# Rtn1, Reticulon-1, Mus musculus

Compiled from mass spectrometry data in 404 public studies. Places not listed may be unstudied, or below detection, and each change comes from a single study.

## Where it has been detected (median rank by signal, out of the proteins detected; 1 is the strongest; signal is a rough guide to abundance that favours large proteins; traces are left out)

primary neurons  #82 of 5000 (2 studies, 5 to 160)
quadriceps muscle  #88 of 4000 (1 study)
cortico-hippocampal neurons  #90 of 3800 (1 study)
hippocampal neurons  #140 of 7300 (2 studies, 69 to 210)
mixed forebrain culture  #110 of 3300 (1 study)
corpus callosum  #150 of 5100 (2 studies, 130 to 170)
brainstem  #150 of 5000 (2 studies, 140 to 160)
cultured hippocampal neurons  #150 of 4400 (1 study)
medial prefrontal cortex  #120 of 2400 (1 study)
MutuDC cells  #220 of 6400 (1 study)
cerebral cortex  #190 of 4400 (16 studies, middle half 140 to 370)
striatum  #200 of 4700 (11 studies, middle half 150 to 250)
hypothalamus  #170 of 3600 (10 studies, middle half 120 to 210)
superior mesenteric artery  #140 of 2400 (1 study)
brain  #200 of 4400 (48 studies, middle half 120 to 320)
cortical cultures  #210 of 4200 (1 study)
ventral tegmental area  #190 of 3200 (1 study)
cortical neurons  #230 of 4900 (9 studies, middle half 120 to 610)
cortical cultures (Mus musculus with Human alphaherpesvirus 1)  #220 of 4100 (1 study)
hippocampus  #240 of 4100 (49 studies, middle half 160 to 340)
forebrain  #260 of 4700 (2 studies, 200 to 310)
prefrontal cortex  #290 of 5600 (4 studies, 150 to 430)
dentate gyrus granule cell layer  #250 of 3700 (1 study)
circle of Willis  #270 of 4000 (1 study)
thalamus  #310 of 5200 (2 studies, 260 to 360)
cortex  #220 of 2500 (5 studies, 110 to 400)
caudate putamen  #180 of 1500 (1 study)
spinal cord  #280 of 3300 (5 studies, 140 to 570)
midbrain  #350 of 5100 (1 study)
forebrain excitatory neurons  #350 of 4700 (1 study)
cerebellum  #300 of 3400 (13 studies, middle half 150 to 420)
medial forebrain bundle  #210 of 1500 (1 study)
neural retina  #440 of 6200 (2 studies, 390 to 500)
spinal cord neural stem cells  #410 of 5400 (1 study)
nucleus accumbens  #240 of 1700 (4 studies, 120 to 500)
hippocampal CA pyramidal cell layer  #360 of 3800 (1 study)
cerebral microvessels  #280 of 2300 (1 study)
frontal cortex  #400 of 4200 (3 studies, 360 to 600)
motor cortex  #300 of 2100 (1 study)
cortical astrocytes  #410 of 3900 (2 studies, 280 to 540)
ventral mesencephalon  #260 of 1500 (1 study)
bone marrow-derived dendritic cells  #380 of 3200 (1 study)
Purkinje cells  #370 of 2600 (1 study)
hippocampal slice culture  #300 of 1800 (1 study)
cone photoreceptors  #250 of 1100 (1 study)
cortical projection neurons  #290 of 1400 (1 study)
dorsal root ganglion  #730 of 7900 (3 studies, 150 to 750)
cortical neurons (Mus musculus with West Nile virus)  #570 of 4800 (1 study)
retina  #470 of 3100 (15 studies, middle half 320 to 550)
suprachiasmatic nucleus  #330 of 1500 (1 study)
olfactory bulb  #540 of 3600 (3 studies, 430 to 1200)
embryonic cerebral cortex  #710 of 6200 (2 studies, 140 to 1300)
somatosensory cortex  #140 of 250 (1 study)
embryo head  #790 of 7400 (1 study)
rod photoreceptors  #320 of 1100 (1 study)
spinal cord stem cell cultures  #730 of 4900 (1 study)
epididymal white adipose tissue  #710 of 4600 (2 studies, 250 to 1200)
forearm bone  #1000 of 6400 (1 study)
neural progenitor cells  #530 of 1700 (2 studies, 450 to 600)
femur  #1000 of 6200 (1 study)
astrocytes  #1100 of 6800 (2 studies, 420 to 1800)
neural stem cells  #820 of 3700 (4 studies, 640 to 1900)
dentate gyrus  #850 of 3800 (2 studies, 590 to 1100)
glomerular endothelial cells  #870 of 4000 (1 study)
pelvis  #1100 of 6100 (1 study)
hippocampal graft (Homo sapiens with Mus musculus)  #1300 of 7600 (1 study)
microglia  #1100 of 6100 (8 studies, middle half 680 to 1500)
sciatic nerve  #1100 of 5500 (6 studies, 630 to 1500)
brain endothelial cells  #980 of 4300 (5 studies, 630 to 1400)
ileum  #1200 of 6100 (1 study)
alveolar macrophages  #970 of 4000 (1 study)
cultured microglia  #1300 of 7000 (1 study)
tendon  #1000 of 3600 (1 study)
distal colon  #1300 of 6000 (1 study)
proximal colon  #1300 of 5900 (1 study)
RAW264.7 cells (Mus musculus with Streptococcus suis)  #960 of 2800 (1 study)
preosteoclasts  #1400 of 5600 (1 study)
calvaria  #1300 of 4600 (1 study)
mesangial cells  #1200 of 3500 (1 study)
skeletal muscle fibers  #880 of 1800 (1 study)
embryo  #1600 of 5700 (1 study)
EpH4 cells  #920 of 1800 (1 study)
heart infarct border zone  #1200 of 2900 (1 study)
round spermatids  #1700 of 6100 (2 studies, 1600 to 1800)
pancreatic islets  #1700 of 5900 (5 studies, 520 to 3600)
synovial fluid  #980 of 2000 (1 study)
intestinal organoids  #1500 of 4600 (1 study)
head  #1700 of 5800 (1 study)
hematopoietic progenitor cells  #1900 of 6600 (1 study)
colon  #1500 of 3900 (7 studies, 690 to 6200)
BV-2 cells  #2200 of 8100 (1 study)
neuroblastoma tumor  #2300 of 8200 (2 studies, 770 to 3700)
Hoxb8 progenitor cells  #1700 of 4800 (1 study)
testis  #1800 of 4800 (6 studies, 1300 to 2900)
MIN6 cells  #2000 of 5600 (2 studies, 1200 to 2700)
prostate  #1500 of 3100 (2 studies, 1400 to 1600)
muscle-tendon junction  #1600 of 3400 (1 study)
muscle  #1600 of 3500 (1 study)
hepatocytes  #2000 of 5300 (2 studies, 1800 to 2100)
naive CD4+ T cells  #1600 of 3100 (1 study)
liver  #2200 of 5700 (21 studies, middle half 1900 to 3000)
primary myoblasts  #1900 of 4100 (1 study)
N9 microglia  #2300 of 6300 (1 study)
immortalized bone marrow-derived macrophages  #2100 of 5100 (1 study)
cerebrospinal fluid  #1600 of 2800 (1 study)
skin fibroblasts  #2200 of 5400 (1 study)
splenic red pulp macrophages  #2500 of 6400 (1 study)
Ba/F3 cells  #2300 of 5700 (1 study)
colon epithelial cells  #1900 of 3900 (2 studies, 1000 to 2800)
bEnd.3 cells  #2300 of 5600 (1 study)
heart left ventricle  #2200 of 5000 (1 study)
brown adipose tissue  #2000 of 4000 (2 studies, 1700 to 2300)
cardiac outflow tract  #2500 of 6200 (1 study)
ovary  #2400 of 5900 (1 study)
lung  #2500 of 6300 (13 studies, middle half 1400 to 4200)
peritoneal macrophages  #2700 of 6800 (1 study)
NSC-34 cells  #2600 of 6300 (1 study)
AML cells  #2400 of 5600 (1 study)
sperm  #1700 of 2700 (1 study)
heart  #2300 of 4600 (6 studies, 780 to 2900)
cardiomyocytes  #2500 of 5500 (1 study)
podocytes  #2500 of 5500 (2 studies, 830 to 4200)
lung tumor  #2400 of 5000 (2 studies, 1800 to 3100)
bone marrow  #1800 of 2600 (1 study)
lymph node T cells  #3100 of 7000 (1 study)
gastruloids  #2700 of 5500 (1 study)
embryonic stem cells  #3100 of 7200 (5 studies, 160 to 4900)
bone marrow neutrophils  #2200 of 3400 (1 study)
small intestine  #3100 of 6900 (1 study)
intestine  #3400 of 7800 (2 studies, 1300 to 5400)
spleen  #3400 of 7800 (8 studies, middle half 2600 to 4500)
spinal cord macrophages  #3700 of 8400 (1 study)
CD8+ T cells  #3600 of 7700 (2 studies, 2600 to 4500)
LLC cells  #3200 of 5500 (1 study)
soleus muscle  #3100 of 4800 (1 study)
cecum  #2900 of 4200 (1 study)
neocortex  #3200 of 5100 (1 study)
lung fibroblasts  #3900 of 7100 (1 study)
spermatocytes  #3900 of 7000 (1 study)
CD4+ T cells  #3900 of 7100 (2 studies, 2900 to 5000)
right atrium  #3600 of 5500 (1 study)
left atrium  #3800 of 5500 (1 study)
liver sinusoidal endothelial cells  #4400 of 6500 (1 study)
thoracic aorta  #4900 of 7900 (1 study)
glomeruli  #5500 of 9700 (1 study)
spermatogonia  #5100 of 7300 (1 study)
visceral adipose tissue  #5600 of 8700 (1 study)
subcutaneous adipose tissue  #5600 of 8700 (1 study)

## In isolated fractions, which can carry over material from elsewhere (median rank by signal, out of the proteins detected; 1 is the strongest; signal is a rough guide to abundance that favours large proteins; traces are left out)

cortical neurons, membranes  #41 of 1900 (1 study)
cerebral cortex, cytosol  #120 of 8200 (1 study)
hippocampus, cytosol  #120 of 7800 (1 study)
brain, RNA-bound proteins (XRNAX)  #37 of 670 (1 study)
cerebellum, synaptic membranes  #88 of 3000 (1 study)
brain, synaptic vesicles  #94 of 3100 (1 study)
hippocampus, synaptic membranes  #96 of 2900 (1 study)
cerebral cortex, synaptosomes  #200 of 6400 (2 studies, 110 to 290)
cerebral cortex, synaptoneurosomes  #190 of 5500 (2 studies, 120 to 250)
adipocytes, extracellular vesicles  #110 of 1800 (1 study)
striatum synaptosomes, synaptosomes  #140 of 2500 (1 study)
cortical neurons, axons  #97 of 1100 (1 study)
striatum, synaptosomes  #200 of 4300 (2 studies, 190 to 200)
hippocampus, autophagic vesicles  #140 of 1800 (1 study)
prefrontal cortex, synaptic membranes  #180 of 3100 (1 study)
brain, synaptosomes  #140 of 1800 (1 study)
striatum, synaptic membranes  #190 of 2700 (2 studies, 160 to 230)
brain, membranes  #240 of 3900 (3 studies, 230 to 280)
brain, synaptoneurosomes  #250 of 4300 (1 study)
hippocampus, synaptosomes  #280 of 3900 (6 studies, 130 to 380)
brain, extracellular vesicles  #200 of 1700 (4 studies, 43 to 400)
hippocampus, P2 membrane fraction  #260 of 2900 (1 study)
striatum, extracellular vesicles  #150 of 790 (1 study)
hippocampus, FACS-sorted mossy fiber synaptosomes  #260 of 2400 (1 study)
cerebral cortex, synaptic membranes  #180 of 1100 (1 study)
cortical cultures, culture medium (Mus musculus with Human alphaherpesvirus 1)  #270 of 2600 (1 study)
cortical cultures, culture medium  #260 of 2500 (1 study)
hippocampus, soluble fraction  #210 of 1500 (1 study)
inferior colliculus, synaptosome-enriched P2 fraction  #380 of 4700 (1 study)
synaptosomes  #280 of 2300 (2 studies, 190 to 380)
primary neurons, culture medium  #130 of 470 (1 study)
forebrain, integral membranes  #280 of 1900 (1 study)
brain, mitochondria  #310 of 2400 (3 studies, 260 to 430)
striatum, crude synaptosomes  #210 of 830 (1 study)
J774 macrophages, light membranes  #430 of 3100 (1 study)
retina, membranes  #550 of 4200 (1 study)
cortical neuron neurites, neurites  #590 of 4500 (1 study)
frontal cortex, synaptosomes  #490 of 3100 (1 study)
astrocytes, culture medium  #590 of 3400 (1 study)
brain, nucleus  #580 of 3100 (1 study)
brain, myelin  #440 of 1600 (1 study)
cortical neuron soma, soma  #900 of 5800 (1 study)
retina photoreceptor segments, photoreceptor segments  #660 of 3000 (1 study)
retina outer nuclear layer, outer nuclear layer  #680 of 3200 (1 study)
spinal cord, insoluble fraction  #740 of 3800 (1 study)
brain and spinal cord, myelin  #1000 of 4400 (1 study)

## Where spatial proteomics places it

endoplasmic reticulum and golgi apparatus  E14TG2a cells

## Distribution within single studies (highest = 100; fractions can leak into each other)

brain 100, liver 11, kidney 9
tendon 100, muscle-tendon junction 48, skeletal muscle 29
microglia 100, cultured microglia 85, BV-2 cells 32
brain 100, liver 43, kidney 21
brain 100, subcutaneous white adipose tissue 6, lung 6, gonadal adipose tissue 4, down to stomach 4
dorsal spinal cord 100, dorsal root ganglion 34, sciatic nerve 19, paw skin 1

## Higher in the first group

mouse brain endothelial bEnd.3 cells; 5 uM corticosterone (24 h) vs medium control: 1.7x (n=5)
distal colon of mice; treated vs untreated: 1.9x (n=8)
mouse E14Tg2a embryonic stem cells; epiblast-like stem cells (72 h) vs 2iL ground state: 1.6x (n=3)
mouse E14Tg2a embryonic stem cells; 2iL to serum/LIF for 3 days vs 2iL: 1.8x (n=3)
mouse E14Tg2a embryonic stem cells; 2iL to serum/LIF for 7 days vs 2iL: 1.7x (n=3)
mouse embryonic stem cell-derived gastruloids; 72 h vs 0 h: 1.8x (n=3)
mouse embryonic stem cell-derived gastruloids; 96 h vs 0 h: 1.7x (n=3)
mouse embryonic stem cell-derived gastruloids; 120 h vs 0 h: 2x (n=3)
kidney of C57BL/6J mice; 4 weeks vs 1 week of age: 2x (n=10)
quiescent primary lung fibroblasts from mice, grown to confluence in culture; 450 mOsm/l medium vs 350 mOsm/l control, both at 37 °C: 1.4x (n=2)
neocortex lysate of CD-1 mice; E15.5 vs E14: 2.3x (n=3)
polysome fraction from neocortex of CD-1 mice; E17 vs E15.5: 2x (n=3)
primary myoblasts isolated from mouse gastrocnemius muscle and expanded in culture; ERK inhibitor (24 h) vs DMSO: 1.6x (n=3)

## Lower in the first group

EpCAM+ colonic epithelial cells sorted from distal colon of C57BL/6 mice; wild-type C. rodentium-attached cells (6 dpi) vs uninfected: 6.9x (n=3)
EpCAM+ colonic epithelial cells sorted from distal colon of C57BL/6 mice; CRM12 C. rodentium-attached cells (6 dpi) vs uninfected: 4.7x (n=3)
astrocytes cultured from postnatal cerebral cortex of C57BL/6J mice; EGF + bFGF vs bFGF alone (10-day culture): 1.6x (n=4)
kidney of adult mice; unilateral ureteral obstruction vs sham operation: 1.6x (n=5)
kidney of adult male C57Bl6 mice; 30% caloric restriction vs ad libitum feeding, both with vehicle: quantified only in ad libitum (n=5)
liver of male C57BL/6 mice; NPLC0393 vs no NPLC0393, both with CCl4: 1.3x (n=3)
liver of mice; advanced NASH (fibrotic) vs normal: 2x (n=8)
lung tissue of mice; bleomycin-induced fibrosis at day 28 vs healthy day 0: 1.9x (n=4)
lung of adult C57BL/6J mice; bleomycin (21 days) vs PBS, in wild type: 1.4x (n=3)
CD11b-positive microglia isolated from cerebrum of mice; APP NL-G-F knock-in vs wild type, 12 months old: 2.4x (n=3)
primary hepatocytes isolated from liver of adult male C57BL/6NTac mice and 2D-cultured vs liver of adult male C57BL/6NTac mice; 24 h 2D culture of primary hepatocytes vs whole liver: quantified only in Liver (n=8)
YFP-high sorted Purkinje neurons of mice; Mfn2 knockout vs control, at 8 weeks: 2.1x (n=3)
subcutaneous white adipose tissue of male C57BL/6J mice; cold (5 °C) vs thermoneutral (30 °C), 3 weeks: 1.7x (n=5)
testes of adult mice; Mov10l1 conditional knockout vs littermate control: 1.8x (n=5)

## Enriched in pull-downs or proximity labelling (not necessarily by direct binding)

streptavidin pull-downs of biotinylated proteins from isolated cortical blood vessels of adult mice with astrocyte-specific AAV expression; astrocyte TurboID endfoot pull-down vs tdTomato control pull-down, both PBS-injected: 2.8x (n=3)
streptavidin pull-downs of biotinylated proteins from isolated cortical blood vessels of adult mice with astrocyte-specific AAV expression; astrocyte TurboID endfoot pull-down vs tdTomato control pull-down, both LPS-injected: 3.8x (n=3)
RNA-bound peptides from brain cells of 12-week-old wild-type and R6/2 Huntington's disease model mice; UV cross-linked vs non-cross-linked, wild type: 4.7x (n=5)
anti-FLAG pull-downs from hippocampus of P150 mice; PSD95-FLAG pull-down vs no-FLAG control: quantified only in P150 hippocampus WT (n=3)
streptavidin pull-downs from medial forebrain bundle of adult mice with APEX2 expressed in dopaminergic neurons; APEX2 labeling vs APEX2-negative control: 3.7x (n=4)
anti-HA pull-downs from neocortex of postnatal day 10 mice; Pdzd8-3xHA knock-in pull-down vs wild-type (untagged) pull-down: 7.6x (n=3)
streptavidin pull-downs from plantar paw skin of adult mice fed biotin water; Advillin-Cre TurboID vs Cre-negative control, both given biotin water: quantified only in TurboID peripheral terminals (n=9)
sciatic nerve axoplasm of mice, pulled down with biotinylated RNA; B2 SINE 5' fragment RNA pull-down vs biotin-only pull-down: 2.8x (n=3)
streptavidin pull-downs from striatum of adult mice with APEX2 expressed in dopaminergic neurons; APEX2 labeling vs APEX2-negative control: 7.5x (n=4)
streptavidin pull-downs from ventral midbrain of adult mice with APEX2 expressed in dopaminergic neurons; APEX2 labeling vs APEX2-negative control: 6.6x (n=4)

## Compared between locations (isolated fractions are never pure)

Mus musculus brain; pericentric heterochromatin vs whole nuclei, brain: quantified only in brain nuclei (n=3)
Mus musculus; brain capillary fraction vs whole brain lysate: 12x lower (n=4)
Mus musculus; isolated brain endothelial cells vs full brain tissue: 9x lower (n=4)
Mus musculus; GFP-positive interneurons vs GFP-negative cells, both sham: 2.4x higher (n=6)
Mus musculus; dentate gyrus granule cells vs CA pyramidal cells: 1.5x higher (n=2)
Mus musculus; dorsal spinal cord vs dorsal root ganglia: 3x higher (n=6)
FACS-sorted cells from mouse embryonic stem cell-derived gastruloids; BFP-positive vs reporter-negative cells: 1.6x lower (n=3)
FACS-sorted cells from mouse embryonic stem cell-derived gastruloids; GFP-positive vs reporter-negative cells: 1.7x lower (n=3)
Mus musculus; kidney vs brain: 11x lower (n=2)
Mus musculus; kidney vs brain: 4.9x lower (n=2)
Mus musculus; liver vs brain: 9.3x lower (n=2)
Mus musculus; liver vs brain: 2.3x lower (n=2)
soleus muscle of mice, dissected into parts; tendon vs central muscle: 4.3x higher (n=4)
Mus musculus; thymus vs spleen: quantified only in spleen (n=3)

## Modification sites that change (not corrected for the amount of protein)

S352 phosphorylation (Q8K0T0): quiescent primary lung fibroblasts from mice, grown to confluence in culture; 450 mOsm/l medium vs 350 mOsm/l control, both at 37 °C: 2.5x higher (n=2)
S352 phosphorylation (Q8K0T0): quiescent primary lung fibroblasts from mice, grown to confluence in culture; 32 °C vs 37 °C, both in 350 mOsm/l medium: 1.9x higher (n=2)
S487 phosphorylation (Q8K0T0): quiescent primary lung fibroblasts from mice, grown to confluence in culture; 450 mOsm/l medium vs 350 mOsm/l control, both at 37 °C: 1.5x higher (n=2)
S487 phosphorylation (Q8K0T0): quiescent primary lung fibroblasts from mice, grown to confluence in culture; 32 °C vs 37 °C, both in 350 mOsm/l medium: 2.2x higher (n=2)
S70 phosphorylation (Q8K0T0): hippocampus of adult male C57BL/6N mice; pilocarpine-induced status epilepticus vs mock treatment, both 4 h after, diazepam given to both: 1.5x higher (n=4)